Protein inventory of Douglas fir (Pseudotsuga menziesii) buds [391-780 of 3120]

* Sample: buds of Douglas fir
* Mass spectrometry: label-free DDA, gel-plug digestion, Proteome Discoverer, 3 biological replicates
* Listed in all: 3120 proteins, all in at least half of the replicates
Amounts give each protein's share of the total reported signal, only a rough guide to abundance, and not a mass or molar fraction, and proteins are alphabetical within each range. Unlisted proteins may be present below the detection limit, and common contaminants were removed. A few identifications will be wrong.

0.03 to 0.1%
* PSME_00000001-RA Superoxide dismutase
* PSME_00000063-RA Late embryogenesis abundant protein Lea14-A, putative
* PSME_00000350-RA beta-fructofuranosidase 1-like
* PSME_00000392-RA copper transport protein ATX1-like
* PSME_00000728-RA Proteasome subunit beta type-6
* PSME_00000764-RA carbamoyl-phosphate synthase large chain, chloroplastic-like
* PSME_00000976-RA hsp70-binding protein 1-like
* PSME_00001167-RA LOW QUALITY PROTEIN: 3-isopropylmalate dehydratase large subunit-like
* PSME_00001168-RA 3-isopropylmalate dehydratase large subunit
* PSME_00001496-RA cyclase-associated protein 1
* PSME_00001574-RA Tubulin beta-1 chain
* PSME_00001649-RA vesicle-fusing ATPase-like isoform X1
* PSME_00002058-RA UTP--glucose-1-phosphate uridylyltransferase-like
* PSME_00002059-RA cysteine desulfurase 1, mitochondrial
* PSME_00002098-RA DNA (cytosine-5)-methyltransferase 1-like isoform X1
* PSME_00002140-RA actin
* PSME_00002158-RA DNA replication licensing factor MCM4
* PSME_00002215-RA clathrin light chain 2
* PSME_00002291-RA 60S ribosomal protein L27a-3
* PSME_00002336-RA L-ascorbate peroxidase 2
* PSME_00002720-RA 40S ribosomal protein S14
* PSME_00003097-RA Mitogen-activated protein kinase kinase 6
* PSME_00003130-RA stem-specific protein TSJT1-like
* PSME_00003145-RA 60S ribosomal protein L4
* PSME_00003459-RA stromal 70 kDa heat shock-related protein, chloroplastic-like
* PSME_00003829-RA
* PSME_00004099-RA cytochrome c oxidase subunit 5b-2, mitochondrial
* PSME_00004179-RA coiled-coil domain-containing protein 18-like
* PSME_00004775-RA peptide methionine sulfoxide reductase A1-like
* PSME_00005064-RA protein disulfide isomerase-like 2-3
* PSME_00005065-RA protein disulfide isomerase-like 2-3
* PSME_00005435-RA single-stranded DNA-binding protein WHY1, chloroplastic-like isoform X2
* PSME_00005953-RA serine hydroxymethyltransferase, mitochondrial
* PSME_00006163-RA AAA-type ATPase family protein
* PSME_00006168-RA Diphosphomevalonate decarboxylase
* PSME_00006320-RA glutathione reductase, cytosolic
* PSME_00006455-RA 65-kDa microtubule-associated protein 1
* PSME_00006584-RA dihydropyrimidine dehydrogenase
* PSME_00006653-RA 3-ketoacyl-CoA thiolase 2, peroxisomal isoform X1
* PSME_00007036-RA serpin-ZX
* PSME_00007531-RA translationally-controlled tumor protein homolog
* PSME_00007668-RA S-formylglutathione hydrolase
* PSME_00007892-RA 3-hydroxyisobutyryl-CoA hydrolase-like protein 3, mitochondrial
* PSME_00008210-RA histone H2A.1
* PSME_00008211-RA histone H2A.1
* PSME_00008343-RA heterogeneous nuclear ribonucleoprotein F-like
* PSME_00008449-RA ubiquitin-conjugating enzyme E2 variant 1D-like
* PSME_00008789-RA pyruvate kinase, cytosolic isozyme
* PSME_00008851-RA endoglucanase 6
* PSME_00008887-RA probable mitochondrial-processing peptidase subunit beta
* PSME_00009560-RA probable fructokinase-6, chloroplastic
* PSME_00009850-RA transmembrane protein 214
* PSME_00009870-RA aspartate aminotransferase, chloroplastic
* PSME_00009938-RA catalase isozyme 1-like
* PSME_00010234-RA citrate synthase, mitochondrial
* PSME_00010785-RA 10 kDa chaperonin-like
* PSME_00010853-RA CO(2)-response secreted protease
* PSME_00010934-RA peptidyl-prolyl cis-trans isomerase CYP40
* PSME_00011002-RA 26S proteasome non-ATPase regulatory subunit 2 homolog A
* PSME_00011032-RA gamma aminobutyrate transaminase 3, chloroplastic
* PSME_00011076-RA proteasome subunit alpha type-6
* PSME_00011156-RA peroxisomal fatty acid beta-oxidation multifunctional protein MFP2
* PSME_00011337-RA stomatin-like protein 2, mitochondrial
* PSME_00011553-RA 26S protease regulatory subunit 7
* PSME_00011716-RA phenylalanine ammonia-lyase
* PSME_00011989-RA histone deacetylase HDT2-like
* PSME_00011991-RA actin-like
* PSME_00012180-RA U-box domain-containing protein 72-like
* PSME_00012533-RA 40S ribosomal protein S2-2-like
* PSME_00012753-RA latex abundant family protein
* PSME_00013135-RA U1 small nuclear ribonucleoprotein A-like
* PSME_00013486-RA ATP synthase subunit gamma, mitochondrial
* PSME_00013995-RA Methylenetetrahydrofolate reductase family protein
* PSME_00014265-RA dnaJ protein ERDJ3B-like isoform X2
* PSME_00014373-RA thiol protease aleurain-like
* PSME_00014556-RA elongation factor 1-alpha isoform 1
* PSME_00014646-RA KH domain-containing protein At4g18375
* PSME_00015562-RA nucleoside diphosphate kinase 3-like
* PSME_00015642-RA staphylococcal nuclease domain-containing protein 1
* PSME_00015659-RA dihydrolipoyl dehydrogenase 2, chloroplastic
* PSME_00016025-RA peroxidase 12
* PSME_00016171-RA probable RNA-binding protein 46
* PSME_00016191-RA sulfite reductase
* PSME_00016249-RA thiamine thiazole synthase 2, chloroplastic-like
* PSME_00016282-RA FAM10 family protein At4g22670
* PSME_00016651-RA nascent polypeptide-associated complex subunit alpha-like protein 1
* PSME_00016811-RA pyruvate dehydrogenase E1 component subunit alpha, mitochondrial-like
* PSME_00016881-RA 40S ribosomal protein S3a-like
* PSME_00017172-RA probable aldo-keto reductase 1 isoform X3
* PSME_00017173-RA probable aldo-keto reductase 1
* PSME_00017519-RA importin-5
* PSME_00017647-RA cysteine synthase, chloroplastic/chromoplastic-like isoform X1
* PSME_00017761-RA 40S ribosomal protein S23
* PSME_00018109-RA DEAD-box ATP-dependent RNA helicase 3, chloroplastic
* PSME_00018232-RA proteasome subunit alpha type-7
* PSME_00018249-RA glycine dehydrogenase (decarboxylating), mitochondrial
* PSME_00018410-RA Flavonol synthase
* PSME_00018671-RA RNA-binding family protein isoform 1
* PSME_00018770-RA ATP synthase CF1 beta chain (chloroplast)
* PSME_00019022-RA cysteine synthase
* PSME_00019307-RA serine hydroxymethyltransferase 4
* PSME_00019422-RA 33 kDa ribonucleoprotein, chloroplastic
* PSME_00019437-RA pyruvate kinase, cytosolic isozyme-like
* PSME_00020557-RA sucrase-related family protein
* PSME_00020701-RA 60S ribosomal protein L14-1
* PSME_00020927-RA glycine-rich RNA-binding protein RZ1A-like
* PSME_00020981-RA fumarate hydratase 1, mitochondrial
* PSME_00021059-RA glucose-6-phosphate isomerase 1, chloroplastic
* PSME_00021429-RA dihydroxy-acid dehydratase, chloroplastic
* PSME_00021893-RA not_annotated
* PSME_00022650-RA 26S protease regulatory subunit 6B homolog
* PSME_00022751-RA 60S acidic ribosomal protein P2-like
* PSME_00023024-RA protein BOBBER 1
* PSME_00023288-RA serine carboxypeptidase-like 45
* PSME_00023289-RA dynamin-related protein 1E
* PSME_00023357-RA 2-hydroxyacyl-CoA lyase
* PSME_00023409-RA argininosuccinate synthase, chloroplastic-like
* PSME_00023768-RA
* PSME_00024130-RA mannosylglycoprotein endo-beta-mannosidase-like
* PSME_00024224-RA 2-methylene-furan-3-one reductase-like
* PSME_00024754-RA probable beta-D-xylosidase 7
* PSME_00025102-RA S-adenosylmethionine synthase 1
* PSME_00025180-RA ATP synthase subunit beta vacuolar, putative
* PSME_00025250-RA lysM and putative peptidoglycan-binding domain-containing protein 2-like isoform X2
* PSME_00026039-RA ATP-citrate synthase alpha chain protein 2
* PSME_00026577-RA S-adenosylmethionine synthase 2
* PSME_00026715-RA 10 kDa chaperonin-like
* PSME_00026778-RA multiple organellar RNA editing factor 2, chloroplastic-like
* PSME_00026799-RA nucleolin
* PSME_00026950-RA acetyl-CoA acetyltransferase, cytosolic 1
* PSME_00027074-RA glucan endo-1,3-beta-glucosidase 8-like
* PSME_00027296-RA ATP-dependent Clp protease proteolytic subunit 5, chloroplastic-like isoform X1
* PSME_00027717-RA eukaryotic translation initiation factor 3 subunit H
* PSME_00027950-RA uridine 5'-monophosphate synthase
* PSME_00028107-RA UDP-glucose 6-dehydrogenase 4
* PSME_00029905-RA bifunctional aspartate aminotransferase and glutamate/aspartate-prephenate aminotransferase
* PSME_00030925-RA serine hydroxymethyltransferase 3, chloroplastic
* PSME_00031180-RA ABC transporter E family member 2
* PSME_00031234-RA bifunctional 3-dehydroquinate dehydratase/shikimate dehydrogenase, chloroplastic-like
* PSME_00031581-RA target of Myb protein 1
* PSME_00031818-RA 26S proteasome non-ATPase regulatory subunit 4 homolog
* PSME_00031932-RA probable glucan endo-1,3-beta-glucosidase A6
* PSME_00031945-RA NAD(P)-binding rossmann-fold protein
* PSME_00032099-RA catalase isozyme 1-like
* PSME_00032248-RA probable mannitol dehydrogenase
* PSME_00032790-RA formate--tetrahydrofolate ligase-like
* PSME_00032881-RA lysosomal beta glucosidase-like
* PSME_00033087-RA outer envelope pore protein 24A, chloroplastic-like
* PSME_00033089-RA aldose 1-epimerase-like
* PSME_00033216-RA glucose-1-phosphate adenylyltransferase
* PSME_00033842-RA eukaryotic translation initiation factor 3 subunit J-like
* PSME_00034362-RA probable histone H2A.5
* PSME_00034797-RA glycine cleavage system H protein, mitochondrial-like
* PSME_00034975-RA enhanced disease susceptibility protein
* PSME_00035461-RA probable ATP synthase 24 kDa subunit, mitochondrial
* PSME_00035580-RA NHP2-like protein 1
* PSME_00035895-RA isocitrate dehydrogenase
* PSME_00036730-RA glutamate dehydrogenase 1
* PSME_00037123-RA dihydrolipoyllysine-residue acetyltransferase component 5 of pyruvate dehydrogenase complex, chloroplastic
* PSME_00037362-RA 26S proteasome regulatory subunit 4 homolog A
* PSME_00037484-RA KH domain-containing protein At4g18375-like
* PSME_00037505-RA translocon-associated protein subunit alpha-like
* PSME_00037641-RA expansin-A4
* PSME_00037656-RA 31 kDa ribonucleoprotein, chloroplastic-like
* PSME_00038759-RA asparagine--tRNA ligase, cytoplasmic 1-like
* PSME_00040085-RA NADP-dependent D-sorbitol-6-phosphate dehydrogenase
* PSME_00040305-RA UBP1-associated protein 2A-like
* PSME_00040367-RA U2 small nuclear ribonucleoprotein A' isoform X2
* PSME_00040532-RA IAP-like protein 1 isoform 5
* PSME_00040896-RA NADH dehydrogenase
* PSME_00041840-RA serine hydroxymethyltransferase 4
* PSME_00042146-RA nascent polypeptide-associated complex subunit alpha-like protein 1
* PSME_00043019-RA probable glycerol-3-phosphate dehydrogenase
* PSME_00043085-RA pathogenesis-related protein 5-like
* PSME_00044004-RA nitrogen regulatory protein P-II homolog
* PSME_00044710-RA protein TRI1-like
* PSME_00044726-RA GDSL esterase/lipase At5g22810
* PSME_00044973-RA 60S ribosomal protein L6
* PSME_00046573-RA probable pectinesterase 53
* PSME_00046838-RA cell division control protein 48 homolog D
* PSME_00047810-RA 40S ribosomal protein S25, putative
* PSME_00047906-RA ferredoxin--NADP reductase, putative
* PSME_00048624-RA transmembrane emp24 domain-containing protein p24beta3
* PSME_00049067-RA 2-methylene-furan-3-one reductase-like
* PSME_00049168-RA UBA and UBX domain-containing protein At4g15410
* PSME_00049901-RA shikimate O-hydroxycinnamoyltransferase-like
* PSME_00050044-RA thioredoxin H4-1
* PSME_00051409-RA naringenin,2-oxoglutarate 3-dioxygenase-like
* PSME_00053212-RA caldesmon-like isoform X2
* PSME_00053438-RA threonine synthase, chloroplastic-like
* PSME_00054279-RA pathogenesis-related protein PR-4-like
* PSME_00055015-RA 6-phosphogluconate dehydrogenase, decarboxylating 1, chloroplastic-like isoform X3
* PSME_00055105-RA major allergen Pru ar 1
* PSME_00055308-RA dynamin-2A-like
* PSME_00056062-RA probable rhamnose biosynthetic enzyme 1
* PSME_00056206-RA photosystem I reaction center subunit III, chloroplastic
* PSME_00056457-RA
* PSME_00056819-RA ribosomal L1 domain-containing protein 1 isoform X1

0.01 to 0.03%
* PSME_00000046-RA sucrose synthase 2
* PSME_00000066-RA Glucose-6-phosphate isomerase, cytosolic 1
* PSME_00000622-RA Mitochondrial glycoprotein family protein, putative isoform 1
* PSME_00001539-RA signal recognition particle 54 kDa protein 2-like
* PSME_00001540-RA adenylosuccinate synthetase, chloroplastic-like
* PSME_00001780-RA high mobility group B protein 1-like
* PSME_00001932-RA alanine aminotransferase 2, mitochondrial-like
* PSME_00001948-RA 26S protease regulatory subunit 7
* PSME_00002003-RA soluble inorganic pyrophosphatase 6, chloroplastic-like
* PSME_00002205-RA asparagine--tRNA ligase, cytoplasmic 1-like
* PSME_00002374-RA heat shock 70 kDa protein 17
* PSME_00002423-RA ribosome-recycling factor, chloroplastic isoform X1
* PSME_00002639-RA lactoylglutathione lyase
* PSME_00003150-RA 60S ribosomal protein L4
* PSME_00003421-RA cytochrome c
* PSME_00003738-RA ATP-dependent zinc metalloprotease FTSH 2
* PSME_00003830-RA
* PSME_00003916-RA 26S protease regulatory subunit 8 homolog A
* PSME_00004931-RA SGS domain-containing protein isoform 1
* PSME_00005491-RA ubiquitin carboxyl-terminal hydrolase 6
* PSME_00005832-RA NADP-dependent malic enzyme isoform X1
* PSME_00005866-RA citrate synthase, glyoxysomal
* PSME_00006340-RA Nucleic acid-binding, OB-fold-like protein
* PSME_00006402-RA putative G3BP-like protein isoform X1
* PSME_00006683-RA caffeic acid 3-O-methyltransferase
* PSME_00006788-RA expansin-A8-like
* PSME_00007485-RA actin
* PSME_00007616-RA 40S ribosomal protein SA
* PSME_00007787-RA malonyl-CoA-acyl carrier protein transacylase, mitochondrial
* PSME_00007809-RA double-stranded RNA-binding protein 8-like
* PSME_00007815-RA 30S ribosomal protein 2, chloroplastic
* PSME_00007870-RA THO complex subunit 4D
* PSME_00007932-RA presequence protease 1, chloroplastic/mitochondrial
* PSME_00008130-RA formation of crista junctions protein 1-like isoform X2
* PSME_00008135-RA elongation factor Tu, mitochondrial-like isoform X1
* PSME_00008600-RA glucosidase 2 subunit beta isoform X1
* PSME_00009118-RA embryonic protein DC-8 isoform X1
* PSME_00009614-RA lysosomal beta glucosidase-like
* PSME_00009653-RA acetyl-CoA carboxylase 1-like
* PSME_00009697-RA RNA-binding protein 8A
* PSME_00010293-RA apolipoprotein D
* PSME_00010347-RA COP9 signalosome complex subunit 5b-like
* PSME_00010469-RA nuclear transport factor 2
* PSME_00010906-RA acetolactate synthase small subunit 1, chloroplastic-like
* PSME_00011004-RA cell division protein FtsZ homolog 1, chloroplastic
* PSME_00011218-RA dnaJ homolog 1, mitochondrial-like
* PSME_00011241-RA polyadenylate-binding protein RBP45-like isoform X1
* PSME_00011261-RA patellin-3-like
* PSME_00011338-RA stomatin-like protein 2, mitochondrial
* PSME_00011436-RA carbamoyl-phosphate synthase small chain, chloroplastic-like
* PSME_00011993-RA aspartate--tRNA ligase, cytoplasmic
* PSME_00012000-RA dihydroflavonol-4-reductase
* PSME_00012237-RA NADPH--cytochrome P450 reductase-like
* PSME_00012769-RA 2-alkenal reductase (NADP(+)-dependent)-like
* PSME_00013059-RA Aminopeptidase N
* PSME_00013241-RA ATP-dependent 6-phosphofructokinase 3-like
* PSME_00013310-RA DNA damage-inducible protein 1 isoform X2
* PSME_00013615-RA Endoplasmic reticulum vesicle transporter protein isoform 1
* PSME_00013626-RA Coatomer subunit delta
* PSME_00013746-RA Vesicle-associated membrane protein 726 isoform 2
* PSME_00013760-RA chalcone synthase 1
* PSME_00014443-RA polyadenylate-binding protein RBP47B' isoform X1
* PSME_00014570-RA protein HOTHEAD-like isoform X2
* PSME_00014591-RA chlorophyll a-b binding protein CP26, chloroplastic
* PSME_00014795-RA ubiquitin-conjugating enzyme E2 variant 1D
* PSME_00014971-RA probable voltage-gated potassium channel subunit beta
* PSME_00015805-RA enolase 1, chloroplastic
* PSME_00016110-RA ruBisCO large subunit-binding protein subunit alpha
* PSME_00016131-RA probable rhamnose biosynthetic enzyme 1
* PSME_00016437-RA LIM domain-containing protein WLIM1 isoform X1
* PSME_00016514-RA DNA replication licensing factor MCM5
* PSME_00016742-RA alpha-1,4 glucan phosphorylase L isozyme, chloroplastic/amyloplastic
* PSME_00016870-RA xylose isomerase-like
* PSME_00017169-RA NADH dehydrogenase
* PSME_00017404-RA germin-like protein subfamily 2 member 1
* PSME_00017410-RA phosphoenolpyruvate carboxykinase
* PSME_00017628-RA H/ACA ribonucleoprotein complex subunit 2-like protein
* PSME_00017679-RA protein SGT1 homolog
* PSME_00017716-RA serine hydroxymethyltransferase 4-like
* PSME_00017871-RA subtilisin-like protease
* PSME_00017977-RA translation machinery-associated protein 22
* PSME_00018242-RA delta-1-pyrroline-5-carboxylate synthase
* PSME_00018420-RA pentatricopeptide repeat-containing protein At1g26460, mitochondrial
* PSME_00018456-RA T-complex protein 1 subunit beta
* PSME_00018464-RA malate dehydrogenase
* PSME_00018681-RA NADH dehydrogenase
* PSME_00019185-RA ferredoxin--NADP reductase, leaf isozyme, chloroplastic
* PSME_00019345-RA LOW QUALITY PROTEIN: aconitate hydratase, cytoplasmic
* PSME_00019786-RA elongation factor 1-gamma
* PSME_00019974-RA UBP1-associated protein 2C
* PSME_00020216-RA ATPase 1, plasma membrane-type
* PSME_00020277-RA ATP synthase subunit O, mitochondrial-like
* PSME_00021242-RA pyruvate dehydrogenase E1 component subunit beta
* PSME_00021336-RA CF1 beta subunit of ATP synthase (chloroplast)
* PSME_00021951-RA 40S ribosomal protein S13
* PSME_00022060-RA UDP-glucuronic acid decarboxylase 6-like
* PSME_00022740-RA ABC transporter E family member 2 isoform X1
* PSME_00022861-RA lysM and putative peptidoglycan-binding domain-containing protein 2-like
* PSME_00023043-RA monodehydroascorbate reductase
* PSME_00024151-RA malate dehydrogenase, glyoxysomal-like isoform X1
* PSME_00024453-RA linoleate 13S-lipoxygenase 2-1, chloroplastic-like, partial
* PSME_00024968-RA Hematological and neurological expressed 1-like protein
* PSME_00024969-RA FRIGIDA-like protein 3
* PSME_00024987-RA cationic peroxidase 1-like
* PSME_00025506-RA 60S ribosomal protein L8, putative
* PSME_00026116-RA NADH dehydrogenase
* PSME_00026889-RA heavy metal-associated isoprenylated plant protein 26-like
* PSME_00027111-RA probable xyloglucan endotransglucosylase/hydrolase protein B
* PSME_00027175-RA hydroxymethylglutaryl-CoA synthase-like isoform X2
* PSME_00027324-RA alanine--tRNA ligase
* PSME_00027910-RA aldo-keto reductase, putative
* PSME_00028000-RA thioredoxin H-type-like
* PSME_00028587-RA GDP-mannose-3',5'-epimerase
* PSME_00028783-RA U4/U6 small nuclear ribonucleoprotein Prp31
* PSME_00028857-RA Soluble inorganic pyrophosphatase
* PSME_00029137-RA not_annotated
* PSME_00029240-RA acid phosphatase 1-like
* PSME_00029563-RA ATP synthase CF1 alpha chain (chloroplast)
* PSME_00029621-RA Actin 7 isoform 1
* PSME_00029779-RA vacuolar-sorting receptor 3
* PSME_00030199-RA
* PSME_00030271-RA beta-D-xylosidase 4
* PSME_00030692-RA basic leucine zipper and W2 domain-containing protein 2-like
* PSME_00030752-RA glucan endo-1,3-beta-glucosidase 12-like
* PSME_00030956-RA cytosolic isocitrate dehydrogenase
* PSME_00031568-RA quinone oxidoreductase PIG3
* PSME_00031570-RA MLP-like protein 423
* PSME_00031572-RA MLP-like protein 423
* PSME_00031787-RA bifunctional 3-dehydroquinate dehydratase/shikimate dehydrogenase, chloroplastic isoform X1
* PSME_00032055-RA glyceraldehyde-3-phosphate dehydrogenase A, chloroplastic-like
* PSME_00032422-RA calreticulin isoform X2
* PSME_00032683-RA CO(2)-response secreted protease-like
* PSME_00033307-RA Serine carboxypeptidase-like 35
* PSME_00033495-RA peptidyl-prolyl cis-trans isomerase FKBP15-1-like
* PSME_00033691-RA mitochondrial import receptor subunit TOM9-2-like
* PSME_00034768-RA alanine--tRNA ligase
* PSME_00035043-RA hydroxyacyl-ACP Dehydrase
* PSME_00035462-RA probable ATP synthase 24 kDa subunit, mitochondrial
* PSME_00035569-RA peroxisomal membrane protein PEX14-like isoform X3
* PSME_00035611-RA phosphoglucomutase, putative
* PSME_00036239-RA high mobility group B protein 1-like
* PSME_00036809-RA nucleoside diphosphate kinase 2, chloroplastic
* PSME_00037095-RA mitochondrial outer membrane protein porin 5
* PSME_00037338-RA BAHD family acyltransferase, clade V
* PSME_00037720-RA peroxidase 12-like
* PSME_00037865-RA endo-1,3
* PSME_00038222-RA serine/threonine-protein phosphatase 5, partial
* PSME_00038259-RA SAM50-like protein SPAC17C9.06
* PSME_00039500-RA inosine-5'-monophosphate dehydrogenase 2
* PSME_00039822-RA proteasome subunit beta type-3
* PSME_00040315-RA 26S proteasome regulatory subunit 4 homolog B
* PSME_00041230-RA beta-xylosidase/alpha-L-arabinofuranosidase 2
* PSME_00041404-RA shikimate O-hydroxycinnamoyltransferase-like
* PSME_00041868-RA LIM domain-containing protein WLIM2b isoform X1
* PSME_00042042-RA plastid lipid-associated protein 3, chloroplastic-like
* PSME_00042228-RA granule-bound starch synthase 1, chloroplastic/amyloplastic-like isoform X3
* PSME_00042423-RA 60S ribosomal protein L10
* PSME_00043539-RA plastid-lipid-associated protein, chloroplastic-like
* PSME_00043730-RA grpE protein homolog, mitochondrial
* PSME_00044223-RA cinnamoyl-CoA reductase 1
* PSME_00044756-RA cysteine proteinase inhibitor 12-like
* PSME_00044858-RA CBS domain-containing protein DDB_G0289609-like
* PSME_00044960-RA 4-hydroxyphenylpyruvate dioxygenase
* PSME_00045033-RA tubulin alpha-3 chain-like
* PSME_00045363-RA chlorophyll a-b binding protein 6, chloroplastic-like
* PSME_00045450-RA Ferredoxin-related
* PSME_00045849-RA probable aldo-keto reductase 2
* PSME_00046404-RA probable apyrase 2 isoform X2
* PSME_00046711-RA glyoxylate/succinic semialdehyde reductase 1
* PSME_00047236-RA probable phosphoglucomutase-2 isoform X3
* PSME_00047352-RA peroxidase 27-like
* PSME_00047537-RA glucan endo-1,3-beta-glucosidase
* PSME_00047708-RA universal stress protein A-like protein
* PSME_00047747-RA serine hydroxymethyltransferase 4
* PSME_00047800-RA Nucleolar RNA-binding Nop10p family protein
* PSME_00047882-RA 14-3-3-like protein
* PSME_00047885-RA erlin-2-B
* PSME_00048339-RA small heat shock protein
* PSME_00049394-RA ROP interactive partner 5 isoform 2
* PSME_00049527-RA eukaryotic initiation factor 4A-14
* PSME_00051006-RA 24-methylene lophenol C-24 methyltransferase
* PSME_00051101-RA monothiol glutaredoxin-S17
* PSME_00052218-RA probable polygalacturonase non-catalytic subunit JP650
* PSME_00052764-RA histone H2AX
* PSME_00052927-RA ubiquitin-conjugating enzyme E2 5A-like
* PSME_00053194-RA phosphoserine aminotransferase 2, chloroplastic-like, partial
* PSME_00053281-RA activator of 90 kDa heat shock protein ATPase homolog
* PSME_00053512-RA 3-oxo-Delta(4,5)-steroid 5-beta-reductase
* PSME_00053840-RA 60S ribosomal protein L31
* PSME_00054456-RA proline-, glutamic acid- and leucine-rich protein 1-like
* PSME_00055567-RA ruvB-like 2
* PSME_00056454-RA chlorophyll a-b binding protein of LHCII type 1-like